**Entrep2 (Protein ENTREP2), Mus musculus**

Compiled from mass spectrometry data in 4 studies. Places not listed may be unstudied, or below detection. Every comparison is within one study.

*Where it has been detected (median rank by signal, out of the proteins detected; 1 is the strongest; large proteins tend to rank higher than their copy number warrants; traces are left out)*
cerebral cortex	#3900 of 7000 (1 study)
striatum	#5400 of 8800 (1 study)
hippocampal neurons	#5200 of 8000 (1 study)

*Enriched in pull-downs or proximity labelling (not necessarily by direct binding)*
biotinylated proteins captured from hippocampal CA1 pyramidal neurons of mice | PSD95 intrabody-TurboID vs control TurboID, wild-type mice, 6 months | 2.5× (n=4)